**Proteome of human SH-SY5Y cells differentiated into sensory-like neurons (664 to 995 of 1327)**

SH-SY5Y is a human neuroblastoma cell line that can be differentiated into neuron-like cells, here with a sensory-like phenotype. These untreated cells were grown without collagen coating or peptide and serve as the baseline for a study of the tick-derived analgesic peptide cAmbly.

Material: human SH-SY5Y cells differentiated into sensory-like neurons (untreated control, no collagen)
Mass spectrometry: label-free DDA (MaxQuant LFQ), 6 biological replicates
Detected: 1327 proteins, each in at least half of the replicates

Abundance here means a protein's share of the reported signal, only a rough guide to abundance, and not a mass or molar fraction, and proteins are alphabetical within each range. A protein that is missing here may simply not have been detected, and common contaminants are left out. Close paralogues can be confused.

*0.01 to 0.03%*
AARS1 – Alanine--tRNA ligase, cytoplasmic
AASDHPPT – L-aminoadipate-semialdehyde dehydrogenase-phosphopantetheinyl transferase
ABCF1 – ATP-binding cassette sub-family F member 1
ACADM – Medium-chain specific acyl-CoA dehydrogenase, mitochondrial
ACAT2 – Acetyl-CoA acetyltransferase, cytosolic
ACO2 – Aconitate hydratase, mitochondrial
ACTL6A – Actin-like protein 6A
ADD3 – Gamma-adducin
ADRM1 – Proteasomal ubiquitin receptor ADRM1
AHSA1 – Activator of 90 kDa heat shock protein ATPase homolog 1
AIDA – Axin interactor, dorsalization-associated protein
AK2 – Adenylate kinase 2, mitochondrial
ALDH9A1 – 4-trimethylaminobutyraldehyde dehydrogenase
ANXA7 – Annexin A7
AP2A2 – AP-2 complex subunit alpha-2
AP3D1 – AP-3 complex subunit delta-1
APEH – Acylamino-acid-releasing enzyme
APMAP – Adipocyte plasma membrane-associated protein
APRT – Adenine phosphoribosyltransferase
ARCN1 – Coatomer subunit delta
ARHGAP1 – Rho GTPase-activating protein 1
ARHGAP36 – Rho GTPase-activating protein 36
ARL6IP5 – PRA1 family protein 3
ARL8A – ADP-ribosylation factor-like protein 8A
ATP5MF – ATP synthase F(0) complex subunit f, mitochondrial
ATP5PF – ATP synthase peripheral stalk subunit F6, mitochondrial
BAZ1B – Tyrosine-protein kinase BAZ1B
BCAS2 – Pre-mRNA-splicing factor SPF27
BPNT1 – 3'(2'),5'-bisphosphate nucleotidase 1
BROX – BRO1 domain-containing protein BROX
BTF3 – Transcription factor BTF3
C1QBP – Complement component 1 Q subcomponent-binding protein, mitochondrial
CALD1 – Caldesmon
CAPNS1 – Calpain small subunit 1
CAPRIN1 – Caprin-1
CAPZA2 – F-actin-capping protein subunit alpha-2
CDC37 – Hsp90 co-chaperone Cdc37
CDH2 – Cadherin-2
CDK6 – Cyclin-dependent kinase 6
CDKN2C – Cyclin-dependent kinase 4 inhibitor C
CDV3 – Protein CDV3 homolog
CENPV – Centromere protein V
CHMP1A – Charged multivesicular body protein 1a
CHMP4B – Charged multivesicular body protein 4b
CKMT1A – Creatine kinase U-type, mitochondrial
CNBP – CCHC-type zinc finger nucleic acid binding protein
CNDP2 – Cytosolic non-specific dipeptidase
CNPY2 – Protein canopy homolog 2
CNTFR – Ciliary neurotrophic factor receptor subunit alpha
COPA – Coatomer subunit alpha
COPE – Coatomer subunit epsilon
COPG1 – Coatomer subunit gamma-1
COPS4 – COP9 signalosome complex subunit 4
COPZ1 – Coatomer subunit zeta-1
CORO1B – Coronin-1B
CORO1C – Coronin-1C
COX6B1 – Cytochrome c oxidase subunit 6B1
CPNE1 – Copine-1
CPSF6 – Cleavage and polyadenylation specificity factor subunit 6
CPT1A – Carnitine O-palmitoyltransferase 1, liver isoform
CRK – Adapter molecule crk
CRYM – Ketimine reductase mu-crystallin
CRYZ – Quinone oxidoreductase
CSRP2 – Cysteine and glycine-rich protein 2
CTBP1 – C-terminal-binding protein 1
CTNNA1 – Catenin alpha-1
CTNNB1 – Catenin beta-1
CTSA – Lysosomal protective protein
CTSC – Dipeptidyl peptidase 1
CYB5R3 – NADH-cytochrome b5 reductase 3
CYFIP1 – Cytoplasmic FMR1-interacting protein 1
CYGB – Cytoglobin
CYRIB – CYFIP-related Rac1 interactor B
DARS1 – Aspartate--tRNA ligase, cytoplasmic
DBH – Dopamine beta-hydroxylase
DCTN1 – Dynactin subunit 1
DCX – Neuronal migration protein doublecortin
DDB1 – DNA damage-binding protein 1
DDOST – Dolichyl-diphosphooligosaccharide--protein glycosyltransferase 48 kDa subunit
DDX46 – Probable ATP-dependent RNA helicase DDX46
DDX6 – Probable ATP-dependent RNA helicase DDX6
DENR – Density-regulated protein
DIABLO – Diablo IAP-binding mitochondrial protein
DKC1 – H/ACA ribonucleoprotein complex subunit DKC1
DNAJA1 – DnaJ homolog subfamily A member 1
DNAJA2 – DnaJ homolog subfamily A member 2
DNAJC9 – DnaJ homolog subfamily C member 9
DNM1L – Dynamin-1-like protein
DPY30 – Protein dpy-30 homolog
DYNC1I2 – Cytoplasmic dynein 1 intermediate chain 2
DYNLT1 – Dynein light chain Tctex-type 1
ECH1 – Delta(3,5)-Delta(2,4)-dienoyl-CoA isomerase, mitochondrial
EIF2S3/EIF2S3B – Eukaryotic translation initiation factor 2 subunit 3
EIF3C/EIF3CL – Eukaryotic translation initiation factor 3 subunit C
EIF3D – Eukaryotic translation initiation factor 3 subunit D
EIF3G – Eukaryotic translation initiation factor 3 subunit G
EIF4A2 – Eukaryotic initiation factor 4A-II
EIF4E – Eukaryotic translation initiation factor 4E
EIF4G1 – Eukaryotic translation initiation factor 4 gamma 1
ELAVL3 – ELAV-like protein 3
ELOB – Elongin-B
ENAH – Protein enabled homolog
EPRS1 – Bifunctional glutamate/proline--tRNA ligase
ERP44 – Endoplasmic reticulum resident protein 44
ESYT1 – Extended synaptotagmin-1
ETFB – Electron transfer flavoprotein subunit beta
FAF2 – FAS-associated factor 2
FBL – rRNA 2'-O-methyltransferase fibrillarin
FDPS – Farnesyl pyrophosphate synthase
FKBP3 – Peptidyl-prolyl cis-trans isomerase FKBP3
FLOT2 – Flotillin-2
G6PD – Glucose-6-phosphate 1-dehydrogenase
GAA – Lysosomal alpha-glucosidase
GAL – Galanin peptides
GBA1 – Lysosomal acid glucosylceramidase
GDAP1 – Ganglioside-induced differentiation-associated protein 1
GET3 – ATPase GET3
GLB1 – Beta-galactosidase
GLG1 – Golgi apparatus protein 1
GMFB – Glia maturation factor beta
GNAI3 – Guanine nucleotide-binding protein G(i) subunit alpha-3
GNAO1 – Guanine nucleotide-binding protein G(o) subunit alpha
GNAQ – Guanine nucleotide-binding protein G(q) subunit alpha
GRB2 – Growth factor receptor-bound protein 2
GRHPR – Glyoxylate reductase/hydroxypyruvate reductase
GSPT1 – Eukaryotic peptide chain release factor GTP-binding subunit ERF3A
GSTK1 – Glutathione S-transferase kappa 1
GSTM3 – Glutathione S-transferase Mu 3
H1-3 – Histone H1.3
H2AX – Histone H2AX
HADH – Hydroxyacyl-coenzyme A dehydrogenase, mitochondrial
HARS1 – Histidine--tRNA ligase, cytoplasmic
HCFC1 – Host cell factor 1
HDGFL3 – Hepatoma-derived growth factor-related protein 3
HDLBP – Vigilin
HINT2 – Adenosine 5'-monophosphoramidase HINT2
HMGN4 – High mobility group nucleosome-binding domain-containing protein 4
HNRNPLL – Heterogeneous nuclear ribonucleoprotein L-like
HPRT1 – Hypoxanthine-guanine phosphoribosyltransferase
IARS1 – Isoleucine--tRNA ligase, cytoplasmic
IARS2 – Isoleucine--tRNA ligase, mitochondrial
IMPA1 – Inositol monophosphatase 1
IMPDH2 – Inosine-5'-monophosphate dehydrogenase 2
IPO5 – Importin-5
IPO9 – Importin-9
IQGAP1 – Ras GTPase-activating-like protein IQGAP1
IRGQ – Immunity-related GTPase family Q protein
ITGA1 – Integrin alpha-1
ITPA – Inosine triphosphate pyrophosphatase
JPT2 – Jupiter microtubule associated homolog 2
KARS1 – Lysine--tRNA ligase
KLC1 – Kinesin light chain 1
LMAN1 – Protein ERGIC-53
LONP1 – Lon protease homolog, mitochondrial
LRRC47 – Leucine-rich repeat-containing protein 47
LTA4H – Leukotriene A-4 hydrolase
MAP2 – Microtubule-associated protein 2
MAPK1 – Mitogen-activated protein kinase 1
MARCKS – Myristoylated alanine-rich C-kinase substrate
MAT2A – S-adenosylmethionine synthase isoform type-2
MCM2 – DNA replication licensing factor MCM2
MCM5 – DNA replication licensing factor MCM5
MCM6 – DNA replication licensing factor MCM6
ME2 – NAD-dependent malic enzyme, mitochondrial
MPDU1 – Mannose-P-dolichol utilization defect 1 protein
MRPL12 – Large ribosomal subunit protein bL12m
MSH2 – DNA mismatch repair protein Msh2
MSH6 – DNA mismatch repair protein Msh6
MTCH2 – Mitochondrial carrier homolog 2
MTHFD1 – C-1-tetrahydrofolate synthase, cytoplasmic
MYG1 – MYG1 exonuclease
MYO1B – Unconventional myosin-Ib
NACA – Nascent polypeptide-associated complex subunit alpha, muscle-specific form
NAP1L1 – Nucleosome assembly protein 1-like 1
NDUFS2 – NADH dehydrogenase [ubiquinone] iron-sulfur protein 2, mitochondrial
NDUFS8 – NADH dehydrogenase [ubiquinone] iron-sulfur protein 8, mitochondrial
NDUFV1 – NADH dehydrogenase [ubiquinone] flavoprotein 1, mitochondrial
NENF – Neudesin
NNT – NAD(P) transhydrogenase, mitochondrial
NOP56 – Nucleolar protein 56
NOP58 – Nucleolar protein 58
NPLOC4 – Nuclear protein localization protein 4 homolog
NRAS – GTPase NRas
NRCAM – Neuronal cell adhesion molecule
NSF – Vesicle-fusing ATPase
NSFL1C – NSFL1 cofactor p47
NSUN2 – RNA cytosine C(5)-methyltransferase NSUN2
NUCB1 – Nucleobindin-1
NUDC – Nuclear migration protein nudC
NXF1 – Nuclear RNA export factor 1
OCIAD1 – OCIA domain-containing protein 1
OCIAD2 – OCIA domain-containing protein 2
OGDH – 2-oxoglutarate dehydrogenase complex component E1
OLA1 – Obg-like ATPase 1
OTUB1 – Ubiquitin thioesterase OTUB1
OXCT1 – Succinyl-CoA:3-ketoacid coenzyme A transferase 1, mitochondrial
OXSR1 – Serine/threonine-protein kinase OSR1
PABPC4 – Polyadenylate-binding protein 4
PABPN1 – Polyadenylate-binding protein 2
PAK2 – Serine/threonine-protein kinase PAK 2
PALM – Paralemmin-1
PCMT1 – Protein-L-isoaspartate(D-aspartate) O-methyltransferase
PCNP – PEST proteolytic signal-containing nuclear protein
PCSK1N – ProSAAS
PDCD5 – Programmed cell death protein 5
PDCD6 – Programmed cell death protein 6
PDCD6IP – Programmed cell death 6-interacting protein
PDHA1 – Pyruvate dehydrogenase E1 component subunit alpha, somatic form, mitochondrial
PDHB – Pyruvate dehydrogenase E1 component subunit beta, mitochondrial
PDLIM5 – PDZ and LIM domain protein 5
PEA15 – Astrocytic phosphoprotein PEA-15
PFDN5 – Prefoldin subunit 5
PFDN6 – Prefoldin subunit 6
PFKL – ATP-dependent 6-phosphofructokinase, liver type
PGM2 – Phosphopentomutase
PHF5A – PHD finger-like domain-containing protein 5A
PIN1 – Peptidyl-prolyl cis-trans isomerase NIMA-interacting 1
PITPNA – Phosphatidylinositol transfer protein alpha isoform
PLEC – Plectin
PPIL1 – Peptidyl-prolyl cis-trans isomerase-like 1
PPME1 – Protein phosphatase methylesterase 1
PPP5C – Serine/threonine-protein phosphatase 5
PPT1 – Palmitoyl-protein thioesterase 1
PRAF2 – PRA1 family protein 2
PRKAR2B – cAMP-dependent protein kinase type II-beta regulatory subunit
PRMT1 – Protein arginine N-methyltransferase 1
PRPF8 – Pre-mRNA-processing-splicing factor 8
PSMD14 – 26S proteasome non-ATPase regulatory subunit 14
PSMD6 – 26S proteasome non-ATPase regulatory subunit 6
PSMD8 – 26S proteasome non-ATPase regulatory subunit 8
PSMD9 – 26S proteasome non-ATPase regulatory subunit 9
PSME3 – Proteasome activator complex subunit 3
PSPC1 – Paraspeckle component 1
PTPA – Serine/threonine-protein phosphatase 2A activator
PUF60 – Poly(U)-binding-splicing factor PUF60
PXDN – Peroxidasin homolog
PYGB – Glycogen phosphorylase, brain form
QARS1 – Glutamine--tRNA ligase
QNG1 – Queuosine 5'-phosphate N-glycosylase/hydrolase
RAB14 – Ras-related protein Rab-14
RAB2A – Ras-related protein Rab-2A
RAB35 – Ras-related protein Rab-35
RAE1 – mRNA export factor RAE1
RAP2C – Ras-related protein Rap-2c
RARS1 – Arginine--tRNA ligase, cytoplasmic
RBM25 – RNA-binding protein 25
RCC1 – Regulator of chromosome condensation
RCN2 – Reticulocalbin-2
RDX – Radixin
RNH1 – Ribonuclease inhibitor
RNPS1 – RNA-binding protein with serine-rich domain 1
RPA1 – Replication protein A 70 kDa DNA-binding subunit
RPA2 – Replication protein A 32 kDa subunit
RPRD1B – Regulation of nuclear pre-mRNA domain-containing protein 1B
RPS24 – Small ribosomal subunit protein eS24
RSL1D1 – Ribosomal L1 domain-containing protein 1
RTRAF – RNA transcription, translation and transport factor protein
RUFY3 – Protein RUFY3
SARM1 – NAD(+) hydrolase SARM1
SARS1 – Serine--tRNA ligase, cytoplasmic
SCCPDH – Saccharopine dehydrogenase-like oxidoreductase
SEC23A – Protein transport protein Sec23A
SEC23B – Protein transport protein Sec23B
SERPINB6 – Serpin B6
SF1 – Splicing factor 1
SF3A3 – Splicing factor 3A subunit 3
SFXN3 – Sideroflexin-3
SLC25A1 – Tricarboxylate transport protein, mitochondrial
SLC25A13 – Electrogenic aspartate/glutamate antiporter SLC25A13, mitochondrial
SLC25A24 – Mitochondrial adenyl nucleotide antiporter SLC25A24
SLIRP – SRA stem-loop-interacting RNA-binding protein, mitochondrial
SMARCA5 – SWI/SNF-related matrix-associated actin-dependent regulator of chromatin subfamily A member 5
SMARCC2 – SWI/SNF complex subunit SMARCC2
SMC1A – Structural maintenance of chromosomes protein 1A
SMC3 – Structural maintenance of chromosomes protein 3
SMS – Spermine synthase
SNRNP200 – U5 small nuclear ribonucleoprotein 200 kDa helicase
SNRNP40 – U5 small nuclear ribonucleoprotein 40 kDa protein
SNRPA1 – U2 small nuclear ribonucleoprotein A'
SNRPC – U1 small nuclear ribonucleoprotein C
SNRPD1 – Small nuclear ribonucleoprotein Sm D1
SNRPF – Small nuclear ribonucleoprotein F
SPCS2 – Signal peptidase complex subunit 2
SRRM2 – Serine/arginine repetitive matrix protein 2
SRRT – Serrate RNA effector molecule homolog
SRSF9 – Serine/arginine-rich splicing factor 9
ST13/ST13P4/ST13P5 – Hsc70-interacting protein
STOML2 – Stomatin-like protein 2, mitochondrial
STXBP1 – Syntaxin-binding protein 1
SUCLA2 – Succinate--CoA ligase [ADP-forming] subunit beta, mitochondrial
TAGLN3 – Transgelin-3
TARS1 – Threonine--tRNA ligase 1, cytoplasmic
TCERG1 – Transcription elongation regulator 1
TCOF1 – Treacle protein
THRAP3 – Thyroid hormone receptor-associated protein 3
THUMPD1 – THUMP domain-containing protein 1
THY1 – Thy-1 membrane glycoprotein
THYN1 – Thymocyte nuclear protein 1
TIA1 – Cytotoxic granule associated RNA binding protein TIA1
TIMM13 – Mitochondrial import inner membrane translocase subunit Tim13
TMOD1 – Tropomodulin-1
TOMM5 – Mitochondrial import receptor subunit TOM5 homolog
TOMM70 – Mitochondrial import receptor subunit TOM70
TOP1 – DNA topoisomerase 1
TOP2B – DNA topoisomerase 2-beta
TOR1AIP1 – Torsin-1A-interacting protein 1
TP53BP1 – TP53-binding protein 1
TPT1 – Translationally-controlled tumor protein
TRA2A – Transformer-2 protein homolog alpha
TRIR – Telomerase RNA component interacting RNase
TRMT112 – Multifunctional methyltransferase subunit TRM112-like protein
TUBB4A – Tubulin beta-4A chain
TUBB6 – Tubulin beta-6 chain
TWF2 – Twinfilin-2
TXNL1 – Thioredoxin-like protein 1
TXNRD1 – Thioredoxin reductase 1, cytoplasmic
UBAP2L – Ubiquitin-associated protein 2-like
UBE2K – Ubiquitin-conjugating enzyme E2 K
UBE2M – NEDD8-conjugating enzyme Ubc12
UBTF – Nucleolar transcription factor 1
UGDH – UDP-glucose 6-dehydrogenase
UGGT1 – UDP-glucose:glycoprotein glucosyltransferase 1
UQCRC2 – Cytochrome b-c1 complex subunit 2, mitochondrial
USP14 – Ubiquitin carboxyl-terminal hydrolase 14
VAPB – Vesicle-associated membrane protein-associated protein B/C
VARS1 – Valine--tRNA ligase
VCAN – Versican core protein
VPS35 – Vacuolar protein sorting-associated protein 35
XPNPEP1 – Xaa-Pro aminopeptidase 1
XPO1 – Exportin-1
XRN2 – 5'-3' exoribonuclease 2
ZNF512 – Zinc finger protein 512